FHIP family protein CG3558 (CG3558) in Drosophila melanogaster

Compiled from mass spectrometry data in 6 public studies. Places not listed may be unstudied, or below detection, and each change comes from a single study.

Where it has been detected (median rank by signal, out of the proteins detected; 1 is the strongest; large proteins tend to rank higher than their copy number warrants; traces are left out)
S2R+ cells — no. 2200 of 4200 (1 study)
prepupa — no. 4100 of 6900 (1 study)
head — no. 3800 of 5800 (2 studies, 3500 to 4100)

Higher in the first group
P. entomophila infection (16 h) vs uninfected [dissected guts of adult female Drosophila melanogaster]: 2× (n=5)

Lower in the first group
Fl(2)d knockdown vs lacZ control knockdown [Drosophila S2R+ cells]: 1.7× (n=4)

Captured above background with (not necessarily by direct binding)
detour:GFP pull-down vs GFP alone [anti-GFP pull-downs from Drosophila S2 cells vs anti-GFP pull-downs from Drosophila S2 cells expressing GFP]: quantified only in detour:GFP (n=3)